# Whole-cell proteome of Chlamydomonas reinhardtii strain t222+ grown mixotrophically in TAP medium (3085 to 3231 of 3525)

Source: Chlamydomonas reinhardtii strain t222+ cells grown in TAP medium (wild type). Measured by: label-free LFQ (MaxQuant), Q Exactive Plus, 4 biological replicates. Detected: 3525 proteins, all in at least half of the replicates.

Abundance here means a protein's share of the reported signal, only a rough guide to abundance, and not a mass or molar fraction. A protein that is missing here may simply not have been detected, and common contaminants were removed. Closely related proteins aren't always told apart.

rank,gene name,description,abundance (ppm),detected in
3085,CHLRE_03g189605v5,(1 of 1) K15176 - RNA polymerase-associated protein CTR9 (CTR9),6.2,4/4
3086,CHLRE_06g301100v5,(1 of 4) PF04232 - Stage V sporulation protein S (SpoVS) (SpoVS),6.2,4/4
3087,MME2,NADP malic enzyme___(1 of 5) 1.1.1.40,6.1,4/4
3088,CGLD9,Conserved in the Green Lineage and Diatoms___(1 of 1) PF11255 - Protein of unknown function (DUF3054) (DUF3054),6.1,3/4
3089,HEL11,"DEAD/DEAH box family ATP dependent helicase___(1 of 2) K12598 - ATP-dependent RNA helicase DOB1 (MTR4, SKIV2L2)",6.1,4/4
3090,CHLRE_15g634750v5,(1 of 15) PF04720 - PDDEXK-like family of unknown function (PDDEXK_6),6.1,4/4
3091,CHLRE_01g032450v5,"(1 of 4) K06816 - golgi apparatus protein 1 (GLG1, ESL1)",6.1,3/4
3092,PHC57,Pherophorin-chlamydomonas homolog 57___(1 of 70) PF12499 - Pherophorin (DUF3707),6.1,3/4
3093,CHLRE_08g383550v5,(1 of 5) PTHR22849//PTHR22849:SF39 - WDSAM1 PROTEIN // SUBFAMILY NOT NAMED,6.1,3/4
3094,CHLRE_12g548350v5,//unknown protein//,6.1,3/4
3095,CHLRE_01g005813v5,//unknown protein//,6.1,3/4
3096,CHLRE_10g457500v5,"(1 of 1) K07199 - 5-AMP-activated protein kinase, regulatory beta subunit (PRKAB)",6.1,4/4
3097,HEL5,"DEAD/DEAH-box helicase possibly plastid targeted___(1 of 1) KOG0947 - Cytoplasmic exosomal RNA helicase SKI2, DEAD-box superfamily",6,3/4
3098,CHLRE_17g741550v5,"(1 of 1) PTHR12072//PTHR12072:SF5 - CWF19, CELL CYCLE CONTROL PROTEIN // CWF19-LIKE PROTEIN 2",6,4/4
3099,HEL28,"DEAD/DEAH box helicase___(1 of 2) K12598 - ATP-dependent RNA helicase DOB1 (MTR4, SKIV2L2)",6,4/4
3100,CHLRE_05g247550v5,Glutathione S-transferase___(1 of 1) PTHR11260:SF220 - GST-CONTAINING FLYWCH ZINC-FINGER PROTEIN,6,4/4
3101,FAP206,Flagellar Associated Protein 206___(1 of 1) PTHR21442:SF0 - UPF0704 PROTEIN C6ORF165,6,3/4
3102,FAP266,Flagellar Associated Protein 266___(1 of 1) PTHR23084//PTHR23084:SF143 - PHOSPHATIDYLINOSITOL-4-PHOSPHATE 5-KINASE RELATED // SUBFAMILY NOT NAMED,6,3/4
3103,FAP44,Flagellar Associated Protein 44___(1 of 1) PTHR13720:SF18 - WD REPEAT-CONTAINING PROTEIN 52,6,4/4
3104,CHLRE_16g683437v5,(1 of 1) K16278 - E3 ubiquitin-protein ligase HOS1,6,4/4
3105,DOH1,Deoxyhypusine hydroxylase/monooxygenase___(1 of 1) 1.14.99.29 - Deoxyhypusine monooxygenase / DOHH,6,4/4
3106,MRPL19,"Mitochondrial ribosomal protein L19___(1 of 1) PTHR15680:SF9 - 39S RIBOSOMAL PROTEIN L19, MITOCHONDRIAL",5.9,3/4
3107,CHLRE_01g010848v5,Pyridoxal phosphate homeostasis protein,5.9,4/4
3108,CHLRE_03g205697v5,Uncharacterized protein,5.9,4/4
3109,VPS33,SM/Sec1-family protein___(1 of 1) PTHR11679:SF1 - VACUOLAR PROTEIN SORTING-ASSOCIATED PROTEIN 33B,5.9,3/4
3110,TTL14,Putative tubulin tyrosine ligase___(1 of 13) PTHR12241 - TUBULIN TYROSINE LIGASE-RELATED,5.9,3/4
3111,CHLRE_06g303650v5,(1 of 1) K15027 - translation initiation factor 2D (EIF2D),5.9,4/4
3112,FMO10,Flavin-containing monooxygenase___(1 of 10) 1.14.13.8 - Flavin-containing monooxygenase / Zieglers enzyme,5.9,2/4
3113,CHLRE_03g207400v5,(1 of 10) PF13519 - von Willebrand factor type A domain (VWA_2),5.9,4/4
3114,CHLRE_02g094350v5,Importin Alpha 1b___(1 of 1) PTHR23316//PTHR23316:SF30 - IMPORTIN ALPHA // SUBFAMILY NOT NAMED,5.9,3/4
3115,CHLRE_16g648900v5,Selenoprotein O,5.9,4/4
3116,UAF5,U2 snRNP auxiliary factor associated protein___(1 of 1) K13093 - HIV Tat-specific factor 1 (HTATSF1),5.9,4/4
3117,CHLRE_06g258950v5,(1 of 546) 2.7.11.1 - Non-specific serine/threonine protein kinase / Threonine-specific protein kinase,5.9,3/4
3118,RAB8,"RAB-Like GTP binding Protein___(1 of 1) K07901 - Ras-related protein Rab-8A (RAB8A, MEL)",5.8,4/4
3119,PPR6,PPR-Cyclin protein___(1 of 2) K17710 - pentatricopeptide repeat domain-containing protein 1 (PTCD1),5.8,3/4
3120,CHLRE_02g074900v5,(1 of 1) PTHR10774//PTHR10774:SF82 - EXTENDED SYNAPTOTAGMIN-RELATED // SUBFAMILY NOT NAMED,5.8,4/4
3121,CHLRE_10g466700v5,(1 of 1) PTHR10209:SF146 - 2-OXOGLUTARATE (2OG) AND FE(II)-DEPENDENT OXYGENASE SUPERFAMILY PROTEIN-RELATED,5.8,3/4
3122,ELG27,"Exostosin-like glycosyltransferase 27___(1 of 33) 2.4.2.41 - Xylogalacturonan beta-1,3-xylosyltransferase / Xylogalacturonan xylosyltransferase",5.8,3/4
3123,LAN1,LanC lantibiotic synthetase component C-like protein___(1 of 1) PTHR12736 - LANC-LIKE PROTEIN,5.8,4/4
3124,PGM4,phosphoglycerate mutase___(1 of 1) 3.1.3.63 - 2-carboxy-D-arabinitol-1-phosphatase,5.8,3/4
3125,ATR2,ATM/ATR-related phosphatidylinositol 3-kinase___(1 of 1) K08874 - transformation/transcription domain-associated protein (TRRAP),5.7,4/4
3126,CHLRE_03g204300v5,(1 of 546) 2.7.11.1 - Non-specific serine/threonine protein kinase / Threonine-specific protein kinase,5.7,4/4
3127,ANK21,Uncharacterized protein,5.7,4/4
3128,CHLRE_16g694201v5,Cupin- Jumonji-like protein___(1 of 1) PTHR12461//PTHR12461:SF46 - HYPOXIA-INDUCIBLE FACTOR 1 ALPHA INHIBITOR-RELATED // SUBFAMILY NOT NAMED,5.7,3/4
3129,NFU1,Iron-sulfur cluster assembly protein___(1 of 2) KOG2358 - NifU-like domain-containing proteins,5.7,4/4
3130,CHLRE_10g462700v5,"(1 of 1) K14397 - cleavage and polyadenylation specificity factor subunit 5 (NUDT21, CPSF5, CFIM25)",5.7,4/4
3131,GGT1,"Glycogenin glucosyltransferase___(1 of 1) PTHR11183//PTHR11183:SF39 - GLYCOGENIN // PROTEIN GYG-1, ISOFORM A",5.7,3/4
3132,CHLRE_09g408100v5,(1 of 61) 2.1.1.43 - Histone-lysine N-methyltransferase / Protein-lysine N-methyltransferase,5.7,4/4
3133,CHLRE_04g217904v5,//unknown protein//,5.7,4/4
3134,CDJ2,Chloroplast DnaJ-like protein___(1 of 4) K03686 - molecular chaperone DnaJ (dnaJ),5.6,4/4
3135,CHLRE_13g566250v5,//unknown protein//,5.6,3/4
3136,CHLRE_03g201327v5,NADP-dependent oxidoreductase domain-containing protein,5.6,3/4
3137,VDR1,"violaxanthin de-epoxidase related, chloroplast___(1 of 1) 1.10.99.3 - Transferred entry: 1.23.5.1",5.6,3/4
3138,FAP75,P-Loop Flagellar Associated Protein 75___(1 of 1) PTHR23359:SF81 - ADENYLATE KINASE 8,5.6,4/4
3139,CYP745A1,"Cytochrome P450, CYP197 superfamily___(1 of 1) PTHR24305//PTHR24305:SF59 - FAMILY NOT NAMED // CYTOCHROME P450 313A1-RELATED",5.6,3/4
3140,CHLRE_02g078831v5,(1 of 2) PF00313 - Cold-shock DNA-binding domain (CSD),5.6,3/4
3141,CHLRE_02g103050v5,"(1 of 20) PTHR23083 - TETRATRICOPEPTIDE REPEAT PROTEIN, TPR",5.6,4/4
3142,CHLRE_10g435400v5,"(1 of 1) PTHR12161:SF5 - PROTEIN ISTR-1, ISOFORM A",5.6,3/4
3143,SYP3,"ER-Golgi Qa-SNARE protein, Syntaxin5/Syx5/Sed5/Syp3-family (Qa.II)___(1 of 1) K08490 - syntaxin 5 (STX5)",5.5,4/4
3144,DLX2,"Dynein 14 kDa light chain, flagellar outer arm",5.5,3/4
3145,CHLRE_06g278126v5,//unknown protein//,5.5,4/4
3146,CHLRE_02g096400v5,(1 of 1) K18164 - NADH dehydrogenase [ubiquinone] 1 alpha subcomplex assembly factor 7 (NDUFAF7),5.5,4/4
3147,CHLRE_08g377200v5,"SNF2-related DNA/RNA helicase___(1 of 1) K11643 - chromodomain-helicase-DNA-binding protein 4 (CHD4, MI2B)",5.5,3/4
3148,TPD1,"2,5-phosphodiesterase___(1 of 2) PTHR12121:SF37 - 2,5-PHOSPHODIESTERASE 12",5.5,4/4
3149,CHLRE_16g676600v5,//unknown protein//,5.4,4/4
3150,CHLRE_10g421200v5,(1 of 3) PF01985 - CRS1 / YhbY (CRM) domain (CRS1_YhbY),5.4,4/4
3151,AP1S1,Sigma1-Adaptin___(1 of 1) K12394 - AP-1 complex subunit sigma 1/2 (AP1S1_2),5.4,4/4
3152,ALA3,"ATPase, phospholipid transporter___(1 of 1) K01530 - phospholipid-translocating ATPase (E3.6.3.1)",5.4,4/4
3153,CHLRE_13g607600v5,FAD synthase,5.4,3/4
3154,FAP182,Flagellar Associated Protein 182___(1 of 2) PTHR20899:SF1 - UPF0691 PROTEIN C9ORF116,5.4,3/4
3155,FKB16-5,"Peptidyl-prolyl cis-trans isomerase, FKBP-type___(1 of 14) KOG0544 - FKBP-type peptidyl-prolyl cis-trans isomerase",5.4,2/4
3156,CHLRE_02g083300v5,//unknown protein//,5.3,4/4
3157,CFAP61,Cilia- and flagella-associated protein 61,5.3,4/4
3158,CHLRE_09g401330v5,(1 of 1) 3.1.3.21 - Glycerol-1-phosphatase,5.3,4/4
3159,CHLRE_06g286600v5,(1 of 1) PF13898 - Domain of unknown function (DUF4205) (DUF4205),5.3,3/4
3160,FIP37B,FKBP12 interacting protein___(1 of 2) PTHR15217//PTHR15217:SF0 - WILMS TUMOR 1-ASSOCIATING PROTEIN // PRE-MRNA-SPLICING REGULATOR WTAP,5.3,3/4
3161,FAP309,EF-Hand Containing Flagellar Associated Protein 309___(1 of 3) PF13405//PF13499 - EF-hand domain (EF-hand_6) // EF-hand domain pair (EF-hand_7),5.3,4/4
3162,FMO11,Flavin-containing monooxygenase___(1 of 5) 1.14.13.9 - Kynurenine 3-monooxygenase / Kynurenine 3-hydroxylase,5.3,3/4
3163,CHLRE_12g510950v5,//unknown protein//,5.3,3/4
3164,CPL22,Conserved in the Plant Lineage___(1 of 4) PF11891 - Domain of unknown function (DUF3411) (DUF3411),5.3,3/4
3165,CGL146,Conserved in the Green Lineage,5.3,4/4
3166,CHLRE_19g751347v5,"(1 of 1) PTHR12596//PTHR12596:SF2 - EXPORTIN 4,7-RELATED // RAN-BINDING PROTEIN 16",5.3,4/4
3167,CHLRE_03g143847v5,(1 of 3) PF07386 - Protein of unknown function (DUF1499) (DUF1499),5.3,4/4
3168,CPLD47,conserved expressed membrane protein___(1 of 1) PF11947 - Protein of unknown function (DUF3464) (DUF3464),5.3,2/4
3169,CHLRE_06g254600v5,//unknown protein//,5.3,4/4
3170,HDT1,Histidine-aspartic acid phosphotransferase___(1 of 1) K14490 - histidine-containing phosphotransfer peotein (AHP),5.3,4/4
3171,CHLRE_16g695500v5,(1 of 2) PTHR23516:SF1 - MOLYBDATE-ANION TRANSPORTER,5.3,3/4
3172,FAP311,Flagellar Associated Protein 311,5.3,3/4
3173,CGL3,Conserved in the Green Lineage___(1 of 1) PTHR36347:SF1 - EXPRESSED PROTEIN,5.3,3/4
3174,Cre12.g551250.t1.2,(1 of 18) K08824 - cyclin-dependent kinase-like,5.3,4/4
3175,FAP86,Flagellar Associated Protein 86,5.2,3/4
3176,CHLRE_02g082450v5,//unknown protein//,5.2,3/4
3177,CHLRE_06g284000v5,(1 of 1) PTHR16019//PTHR16019:SF5 - SYNAPSE-ASSOCIATED PROTEIN // BSD DOMAIN-CONTAINING PROTEIN 1,5.2,3/4
3178,CHLRE_09g395621v5,Uncharacterized protein,5.2,4/4
3179,CGL95,SET domain-containing protein,5.2,4/4
3180,CHLRE_11g475050v5,"(1 of 1) K17973 - N-terminal acetyltransferase B complex non-catalytic subunit (NAA25, MDM20)",5.2,4/4
3181,CHLRE_10g441500v5,(1 of 1) K09602 - ubiquitin thioesterase protein OTUB1,5.2,4/4
3182,CHLRE_16g684900v5,//unknown protein//,5.2,4/4
3183,CHLRE_16g685200v5,"(1 of 1) K14787 - multiple RNA-binding domain-containing protein 1 (MRD1, RBM19)",5.1,4/4
3184,CHLRE_06g248800v5,(1 of 1) PF15341 - Ribosome biogenesis protein SLX9 (SLX9),5.1,4/4
3185,CHLRE_06g278254v5,(1 of 1) K08832 - serine/threonine-protein kinase SRPK3,5.1,4/4
3186,CHLRE_10g443850v5,(1 of 1) PTHR11851:SF136 - PROTEIN YHJJ,5.1,4/4
3187,CHLRE_16g676850v5,AAA+ ATPase domain-containing protein,5.1,4/4
3188,CHLRE_04g213050v5,//unknown protein//,5.1,3/4
3189,CHLRE_06g274550v5,(1 of 55) 2.7.12.1 - Dual-specificity kinase,5.1,4/4
3190,CHLRE_09g415400v5,(1 of 1) PTHR15922//PTHR15922:SF2 - FAMILY NOT NAMED // NEUROBLASTOMA-AMPLIFIED SEQUENCE,5.1,4/4
3191,CHLRE_01g049132v5,(1 of 1) PTHR23097//PTHR23097:SF105 - TUMOR NECROSIS FACTOR RECEPTOR SUPERFAMILY MEMBER // SUBFAMILY NOT NAMED,5.1,4/4
3192,CHLRE_01g015750v5,NIPSNAP domain-containing protein,5,2/4
3193,CHLRE_12g526950v5,Transcription initiation factor___(1 of 1) K03130 - transcription initiation factor TFIID subunit 5 (TAF5),5,4/4
3194,CHLRE_03g148150v5,Uncharacterized protein,5,4/4
3195,CHLRE_06g273250v5,"Glycerol-3-phosphate acyltransferase___(1 of 1) K13506 - glycerol-3-phosphate O-acyltransferase 3/4 (GPAT3_4, AGPAT9, AGPAT6)",5,3/4
3196,TIM14,Presequence translocase-associated protein import motor subunit___(1 of 1) K09539 - DnaJ homolog subfamily C member 19 (DNAJC19),5,2/4
3197,PHC71,Pherophorin-chlamydomonas homolog 71___(1 of 546) 2.7.11.1 - Non-specific serine/threonine protein kinase / Threonine-specific protein kinase,5,2/4
3198,CHLRE_03g157751v5,(1 of 11) PF13360 - PQQ-like domain (PQQ_2),5,3/4
3199,GOX1,Glyoxal oxidase 1___(1 of 20) PTHR32208:SF21 - F10A5.18,5,2/4
3200,HSP70H,Heat shock protein 70H___(1 of 2) PTHR19375//PTHR19375:SF152 - HEAT SHOCK PROTEIN 70KDA // HEAT SHOCK 70 KDA PROTEIN COGNATE 1-RELATED,5,3/4
3201,XRN3,"5 to 3 exoribonuclease___(1 of 1) K12619 - 5-3 exoribonuclease 2 (XRN2, RAT1)",5,3/4
3202,PLAP8,Plastid lipid associated protein___(1 of 1) PF01476//PF04755 - LysM domain (LysM) // PAP_fibrillin (PAP_fibrillin),5,4/4
3203,CHLRE_01g053288v5,"(1 of 1) K01974 - RNA 3-terminal phosphate cyclase (ATP) (RTCA, rtcA)",5,3/4
3204,CHLRE_12g487200v5,(1 of 9) KOG0296 - Angio-associated migratory cell protein (contains WD40 repeats),5,2/4
3205,SRS9,"Serine/arginine-rich pre-mRNA splicing factor___(1 of 90) PF00076 - RNA recognition motif. (a.k.a. RRM, RBD, or RNP domain) (RRM_1)",5,3/4
3206,FAP69,C1b-135 component of C1b projection on central pair,5,4/4
3207,CHLRE_03g207000v5,(1 of 1) PTHR34543//PTHR34543:SF1 - FAMILY NOT NAMED // ABSCISIC ACID (ABA)-DEFICIENT 4 PROTEIN,5,3/4
3208,CHLRE_17g746047v5,//unknown protein//,4.9,2/4
3209,CHLRE_15g637282v5,//unknown protein//,4.9,4/4
3210,CHLRE_14g615450v5,//unknown protein//,4.9,4/4
3211,CHLRE_01g005900v5,(1 of 1) K10290 - F-box protein 3 (FBXO3),4.9,4/4
3212,CHLRE_16g665650v5,(1 of 1) K03665 - GTP-binding protein HflX (hflX),4.9,3/4
3213,CHLRE_06g283500v5,(1 of 36) PTHR18937 - STRUCTURAL MAINTENANCE OF CHROMOSOMES SMC FAMILY MEMBER,4.9,4/4
3214,CHLRE_12g508200v5,(1 of 1) K06961 - ribosomal RNA assembly protein (KRR1),4.9,3/4
3215,CHLRE_12g549150v5,//unknown protein//,4.9,3/4
3216,AGA1,Alpha-galactosidase___(1 of 1) 3.2.1.22 - Alpha-galactosidase / Melibiase,4.9,4/4
3217,CHLRE_14g613350v5,(1 of 1) K14016 - ubiquitin fusion degradation protein 1 (UFD1),4.9,3/4
3218,ATF1,,4.9,4/4
3219,CHLRE_02g083550v5,(1 of 1) PF01494//PF05834 - FAD binding domain (FAD_binding_3) // Lycopene cyclase protein (Lycopene_cycl),4.9,4/4
3220,CHLRE_12g527400v5,Metalloenzyme domain-containing protein,4.9,4/4
3221,CHLRE_12g522050v5,(1 of 1) PTHR11851//PTHR11851:SF140 - METALLOPROTEASE // SUBFAMILY NOT NAMED,4.8,3/4
3222,PTOX1,"Plastid terminal oxidase___(1 of 2) K17893 - ubiquinol oxidase (AOX1, AOX2)",4.8,2/4
3223,UPF1,"UPF1-like RNA helicase, NMD protein___(1 of 1) PTHR10887:SF378 - REGULATOR OF NONSENSE TRANSCRIPTS 1 HOMOLOG",4.8,3/4
3224,CHLRE_06g283150v5,//unknown protein//,4.8,4/4
3225,CHLRE_02g143635v5,//unknown protein//,4.8,3/4
3226,CHLRE_10g452600v5,rRNA-processing protein EFG1,4.8,4/4
3227,CHLRE_16g688526v5,(1 of 1) PF00069//PF01846 - Protein kinase domain (Pkinase) // FF domain (FF),4.8,3/4
3228,CHLRE_16g665200v5,//unknown protein//,4.8,3/4
3229,CHLRE_17g718800v5,calcineurin-like phosphoesterase family protein___(1 of 3) PTHR11668//PTHR11668:SF267 - SERINE/THREONINE PROTEIN PHOSPHATASE // SUBFAMILY NOT NAMED,4.8,4/4
3230,CHLRE_09g413650v5,(1 of 1) PTHR13520 - RAD50-INTERACTING PROTEIN 1 PROTEIN RINT-1,4.8,4/4
3231,HMA1,"heavy metal transporting ATPase___(1 of 1) PTHR24093//PTHR24093:SF272 - FAMILY NOT NAMED // CADMIUM/ZINC-TRANSPORTING ATPASE HMA1, CHLOROPLASTIC-RELATED",4.7,4/4